algQ (Transcriptional regulatory protein AlgQ), Pseudomonas putida

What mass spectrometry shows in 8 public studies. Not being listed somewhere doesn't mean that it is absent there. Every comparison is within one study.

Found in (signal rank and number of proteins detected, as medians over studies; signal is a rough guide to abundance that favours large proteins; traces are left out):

- cultured cells  no. 760 of 2100 (8 studies, middle half 640 to 870)

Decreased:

- isoprenol vs no isoprenol — Pseudomonas putida KT2440 strain HGL0500 cultured in M9 glucose medium — 1.7x (n=3)
- isoprenol vs no isoprenol — Pseudomonas putida KT2440 strain HGL0638 cultured in M9 glucose medium — 4.9x (n=3)
- 50 uM PQQ vs DMSO, start-phase culture — Pseudomonas putida KT2440 cells — 1.5x (n=4)